Atic Bifunctional purine biosynthesis protein ATIC in Mus musculus (entries 1 to 252 of 504)

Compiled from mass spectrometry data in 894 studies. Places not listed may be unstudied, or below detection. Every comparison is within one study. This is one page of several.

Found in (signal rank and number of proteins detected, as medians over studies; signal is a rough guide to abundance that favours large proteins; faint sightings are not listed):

blood progenitor cells; #110 of 8300 (1 study)
LM3 cells; #90 of 5800 (1 study)
spleen T cells; #73 of 3300 (1 study)
Ba/F3 cells; #89 of 4900 (3 studies, 70 to 160)
preCFU-E bone marrow progenitors; #90 of 4400 (1 study)
activated splenocytes; #110 of 5000 (1 study)
preMegE bone marrow progenitors; #99 of 4200 (1 study)
activated CD4+ T cells; #100 of 4600 (2 studies, 99 to 110)
naive CD4+ T cells; #90 of 3500 (4 studies, 64 to 170)
naive CD8+ T cells; #110 of 4700 (2 studies, 80 to 140)
LLC cells; #120 of 5500 (1 study)
AML cells; #120 of 5600 (1 study)
ML-1 cells; #140 of 7000 (1 study)
cytotoxic T cells; #150 of 6600 (5 studies, 110 to 220)
muscle satellite cells; #99 of 2700 (1 study)
activated B cells; #170 of 7800 (2 studies, 120 to 220)
CT26 cells; #90 of 2100 (1 study)
T-cell blasts; #130 of 4100 (1 study)
neocortex; #150 of 5100 (1 study)
BMA3.1A7 cells; #150 of 5500 (1 study)
Th2 cells; #180 of 7200 (2 studies, 83 to 270)
lung fibroblasts; #180 of 7100 (1 study)
spermatocytes; #180 of 7000 (1 study)
hepatoma cells; #200 of 8600 (1 study)
NIH-3T3 cells; #140 of 4100 (10 studies, middle half 110 to 220)
pancreatic epithelial cells; #160 of 5400 (1 study)
E0771 cells; #180 of 6000 (1 study)
spermatogonia; #180 of 5900 (2 studies, 150 to 210)
B cells; #180 of 6000 (3 studies, 160 to 360)
C2C12 myoblasts; #100 of 1700 (1 study)
CLU177 cells; #160 of 4100 (1 study)
MPC3 cells; #120 of 2500 (1 study)
dendritic cells; #59 of 560 (1 study)
iKras PDAC cells; #180 of 5100 (1 study)
immortalized macrophages; #150 of 3400 (2 studies, 91 to 200)
bone marrow inflammatory monocytes; #210 of 6700 (1 study)
bone marrow pro/pre-B cells; #160 of 4200 (1 study)
NCU10K cells; #160 of 3600 (1 study)
lymph node T cells; #220 of 7000 (1 study)
B16-F10 cells; #220 of 7400 (1 study)
NSC-34 cells; #210 of 6300 (1 study)
somites; #230 of 7500 (1 study)
Hoxb8-FL cells; #140 of 2600 (1 study)
spleen B cells; #210 of 5900 (2 studies, 200 to 220)
B16 cells; #200 of 5600 (1 study)
MutuDC cells; #220 of 6400 (1 study)
thymus; #240 of 7800 (3 studies, 190 to 370)
bone marrow monocytes; #180 of 4100 (1 study)
anterior presomitic mesoderm; #240 of 7500 (1 study)
preosteoclasts; #210 of 5600 (1 study)
skin fibroblasts; #210 of 5400 (1 study)
N9 microglia; #230 of 6300 (1 study)
nucleus pulposus; #190 of 4300 (1 study)
lung tumor; #210 of 5000 (2 studies, 140 to 280)
CD4+ T cells; #230 of 6100 (9 studies, middle half 160 to 280)
pancreatic cancer organoids; #220 of 5100 (1 study)
head; #230 of 5800 (1 study)
LSK hematopoietic stem and progenitor cells; #120 of 1500 (1 study)
colon (Mus musculus with Citrobacter rodentium); #210 of 4700 (1 study)
embryonic stem cells; #220 of 4900 (26 studies, middle half 140 to 330)
posterior presomitic mesoderm; #260 of 7400 (1 study)
pluripotent stem cells; #260 of 7000 (1 study)
tenocytes; #250 of 6200 (1 study)
BV-2 cells; #250 of 6000 (5 studies, 100 to 300)
fibroblasts; #260 of 6400 (2 studies, 220 to 300)
leukemia stem cells; #250 of 6100 (2 studies, 210 to 300)
fetal liver HSPCs; #200 of 3800 (1 study)
neuroblastoma tumor; #300 of 8200 (2 studies, 240 to 360)
CD8+ T cells; #270 of 6500 (15 studies, middle half 150 to 350)
distal colon; #260 of 6000 (1 study)
lineage-negative bone marrow cells; #210 of 4000 (1 study)
splenic CD4+ T cells; #140 of 1700 (1 study)
γδT17 cells; #270 of 6100 (1 study)
AML12 cells; #230 of 4100 (3 studies, 150 to 340)
IMG microglial cells; #310 of 7700 (2 studies, 310 to 320)
proximal colon; #280 of 5900 (1 study)
pericytes; #260 of 5000 (1 study)
gastruloids; #260 of 5000 (1 study)
Neuro-2a cells; #270 of 5200 (4 studies, 240 to 730)
alveolar macrophages; #240 of 4000 (1 study)
immortalized bone marrow-derived macrophages; #250 of 4400 (5 studies, 93 to 460)
TtT/GF cells; #170 of 2000 (1 study)
spleen; #300 of 6300 (12 studies, middle half 220 to 350)
pre-B cells; #210 of 3000 (2 studies, 130 to 300)
intestinal organoids; #270 of 4600 (3 studies, 260 to 400)
Pfa1 cells; #250 of 4100 (1 study)
T cells; #280 of 5100 (4 studies, 120 to 380)
KPK cells; #240 of 3700 (1 study)
hepatocellular carcinoma tumor; #130 of 1100 (1 study)
jejunum; #270 of 4500 (4 studies, 240 to 560)
J774A.1 cells; #310 of 5900 (1 study)
lung tumor-derived cells; #170 of 1800 (1 study)
neural progenitor cells; #280 of 4600 (2 studies, 230 to 330)
peritoneal exudate cells; #280 of 4700 (1 study)
small intestine; #300 of 5200 (3 studies, 250 to 440)
Th17 cells; #280 of 4600 (2 studies, 130 to 430)
colon crypt stem cells; #170 of 1600 (1 study)
MEF cells; #300 of 5100 (1 study)
reticulocytes; #190 of 2000 (1 study)
bEnd.3 cells; #310 of 5300 (2 studies, 260 to 370)
ovary; #360 of 6900 (2 studies, 300 to 410)
primary myoblasts; #310 of 5000 (2 studies, 97 to 520)
cancer-associated fibroblasts; #320 of 5500 (1 study)
small cell lung cancer cells; #340 of 5700 (1 study)
mIMCD-3 cells; #320 of 5100 (2 studies, 270 to 370)
Hoxb8 progenitor cells; #310 of 4800 (1 study)
forearm bone; #360 of 6400 (1 study)
spinal cord macrophages; #420 of 8400 (1 study)
cortical thymic epithelial cells; #250 of 2900 (1 study)
marginal zone B cells; #320 of 4900 (1 study)
embryonic fibroblasts; #320 of 4800 (26 studies, middle half 200 to 490)
RAW264.7 cells; #320 of 4900 (5 studies, 180 to 980)
splenic marginal zone B cells; #320 of 4900 (1 study)
large intestine; #400 of 7300 (1 study)
osteoclasts; #280 of 3400 (1 study)
embryonic cerebral cortex; #380 of 6200 (2 studies, 360 to 390)
lung adenocarcinoma cells; #360 of 5500 (1 study)
muscle; #290 of 3500 (3 studies, 260 to 430)
cardiac endothelial cells; #230 of 2100 (1 study)
peritoneal mast cells; #350 of 4700 (1 study)
C2C12 cells; #390 of 6100 (2 studies, 220 to 570)
spinal cord neural stem cells; #380 of 5400 (1 study)
CGR8 cells; #400 of 6000 (1 study)
activated T cells; #250 of 2300 (1 study)
lymph node fibroblastic reticular cells; #280 of 2800 (1 study)
pancreatic islets; #390 of 5500 (7 studies, 230 to 610)
cortical neurons (Mus musculus with West Nile virus); #370 of 4800 (1 study)
retinal progenitor cells; #370 of 4700 (1 study)
pelvis; #420 of 6100 (1 study)
reprogrammed hepatocytes; #340 of 3800 (1 study)
colon tuft cells; #160 of 830 (1 study)
lens fiber cells; #270 of 2300 (1 study)
muscle stem cells; #440 of 5900 (2 studies, 390 to 480)
dorsal root ganglion macrophages; #250 of 1900 (1 study)
testis; #430 of 5500 (8 studies, middle half 350 to 620)
induced regulatory T cells; #360 of 3800 (1 study)
cortical projection neurons; #220 of 1400 (1 study)
MH22a cells; #470 of 6300 (1 study)
mammary tumor cells; #310 of 2800 (2 studies, 64 to 560)
EpH4 cells; #250 of 1800 (1 study)
colonic mucus; #230 of 1500 (1 study)
RAW264.7 cells (Mus musculus with Streptococcus suis); #320 of 2800 (1 study)
hematopoietic stem cells; #240 of 1500 (3 studies, 180 to 360)
colon absorptive progenitor cells; #250 of 1600 (1 study)
granulosa cells; #340 of 3200 (1 study)
cecum; #400 of 4200 (1 study)
cortical cultures (Mus musculus with Human alphaherpesvirus 1); #400 of 4100 (1 study)
glomeruli; #610 of 9700 (1 study)
peritoneal macrophages; #520 of 6800 (1 study)
lung neutrophils; #400 of 4000 (2 studies, 380 to 410)
calvaria; #420 of 4600 (1 study)
pancreas; #530 of 7000 (3 studies, 300 to 880)
mast cells; #520 of 6600 (1 study)
hematopoietic progenitor cells; #520 of 6600 (1 study)
blood basophils; #390 of 3700 (1 study)
embryo head; #560 of 7400 (1 study)
gonadal adipose tissue; #530 of 6400 (1 study)
colon; #380 of 3300 (12 studies, middle half 280 to 450)
lens; #370 of 3100 (2 studies)
bone marrow; #340 of 2600 (5 studies, 260 to 440)
peripheral nerve; #360 of 2900 (1 study)
Hepa 1-6 cells; #520 of 6100 (2 studies, 290 to 750)
rectus femoris muscle; #350 of 2700 (1 study)
Hoxb8-derived macrophages; #480 of 5100 (2 studies, 450 to 520)
intestine; #530 of 6000 (4 studies, 250 to 1700)
ileum; #270 of 1600 (3 studies, 150 to 450)
Pfa1 embryonic fibroblasts; #300 of 1900 (1 study)
pancreatic cancer cells; #580 of 7100 (1 study)
tail tendon; #330 of 2300 (1 study)
neural stem cells; #420 of 3600 (4 studies, 290 to 570)
natural killer cells; #470 of 4600 (2 studies, 410 to 530)
lung; #500 of 5000 (21 studies, middle half 370 to 1000)
bone marrow neutrophils; #440 of 3700 (4 studies, 190 to 1100)
thoracic aorta; #640 of 7900 (1 study)
bone marrow-derived dendritic cells (Mus musculus with Murine coronavirus); #360 of 2600 (1 study)
diaphragm; #570 of 6100 (1 study)
kidney medullary cells; #470 of 4200 (1 study)
blood myeloid cells; #580 of 6000 (1 study)
podocytes; #550 of 5500 (2 studies, 400 to 710)
midbrain; #540 of 5100 (1 study)
Y1 cells; #440 of 3400 (1 study)
mini-oocytes; #590 of 6000 (1 study)
right atrium; #560 of 5500 (2 studies, 550 to 570)
subcutaneous white adipose tissue; #590 of 6100 (3 studies, 510 to 920)
blastocyst; #490 of 4200 (5 studies, 380 to 680)
lacrimal gland; #300 of 1500 (1 study)
bone marrow-derived dendritic cells; #420 of 2900 (2 studies, 380 to 450)
colon secretory progenitor cells; #260 of 1100 (1 study)
macrophages; #590 of 5500 (2 studies, 490 to 680)
cardiac outflow tract; #630 of 6200 (1 study)
bone marrow-derived macrophages; #480 of 3600 (13 studies, middle half 440 to 530)
Paneth cells; #550 of 4600 (1 study)
Paneth cells (Mus musculus with Salmonella enterica); #550 of 4600 (1 study)
ventral tegmental area; #460 of 3200 (1 study)
visceral adipose tissue; #650 of 6300 (2 studies, 560 to 740)
hypothalamus; #520 of 3900 (9 studies, middle half 410 to 760)
triceps brachii muscle; #370 of 2000 (1 study)
left atrium; #610 of 5300 (2 studies, 610 to 620)
synovial fluid; #370 of 2000 (1 study)
epididymal white adipose tissue; #590 of 4800 (5 studies, 320 to 790)
RIL-175 cells; #370 of 1900 (1 study)
3T3-L1 adipocytes; #470 of 3000 (1 study)
forebrain; #590 of 4700 (2 studies, 540 to 640)
olfactory bulb; #520 of 3600 (3 studies, 350 to 770)
colon enterocytes; #340 of 1500 (1 study)
stomach; #760 of 7700 (3 studies, 670 to 770)
intestinal epithelial cells; #750 of 7300 (1 study)
astrocytes; #720 of 6800 (2 studies, 330 to 1100)
small intestine epithelium; #580 of 4200 (2 studies, 530 to 620)
cultured microglia; #740 of 7000 (1 study)
primary neurons; #860 of 9200 (1 study)
calvarial osteoblasts; #620 of 4800 (1 study)
adipose tissue; #730 of 6500 (1 study)
sublingual gland; #560 of 3900 (1 study)
cochlea; #320 of 1300 (1 study)
C2C12 myotubes; #550 of 3700 (4 studies, 370 to 1500)
gastrocnemius muscle; #470 of 2700 (7 studies, 370 to 920)
round spermatids; #720 of 6100 (2 studies, 620 to 810)
subcutaneous adipose tissue; #730 of 6200 (2 studies, 600 to 860)
cortical astrocytes; #570 of 3900 (2 studies, 430 to 720)
cortical cultures; #480 of 2700 (2 studies, 440 to 520)
aorta; #490 of 2800 (6 studies, 240 to 560)
colon epithelial cells; #640 of 4700 (5 studies, 130 to 1000)
inhibitory forebrain neurons; #580 of 3800 (1 study)
microglia; #700 of 5600 (10 studies, middle half 540 to 1000)
alveolar type 2 cells; #580 of 3700 (1 study)
embryo; #710 of 5400 (2 studies, 150 to 1300)
femur; #600 of 3700 (2 studies, 420 to 780)
back skin; #590 of 3600 (1 study)
extensor digitorum longus muscle; #590 of 3400 (2 studies, 580 to 590)
gonadal white adipose tissue; #330 of 1000 (1 study)
left ventricle; #690 of 4600 (7 studies, 220 to 1200)
prefrontal cortex; #770 of 5600 (4 studies, 520 to 860)
muscle-tendon junction; #600 of 3400 (1 study)
forepaw; #610 of 3500 (1 study)
skeletal muscle; #590 of 3200 (16 studies, middle half 500 to 700)
splenic red pulp macrophages; #840 of 6400 (1 study)
GT1-7 cells; #640 of 3700 (1 study)
sciatic nerve; #780 of 5500 (6 studies, 300 to 1000)
gonadal white adipocytes; #930 of 7600 (1 study)
circle of Willis; #670 of 4000 (1 study)
heart infarct border zone; #570 of 2900 (1 study)
quadriceps muscle; #600 of 3100 (3 studies, 160 to 1000)
PMJ2-R cells; #210 of 370 (1 study)
bone marrow stromal cells; #300 of 800 (1 study)
paw skin; #910 of 6900 (2 studies, 880 to 940)
bone marrow-derived macrophages (Mus musculus with Mycobacterium avium); #510 of 2100 (1 study)
spinal cord stem cell cultures; #770 of 4900 (1 study)
intestinal crypts; #710 of 4100 (1 study)
morula; #550 of 2400 (4 studies, 380 to 620)
thalamus; #800 of 5200 (2 studies, 740 to 860)
right ventricle; #780 of 4800 (4 studies, 580 to 1200)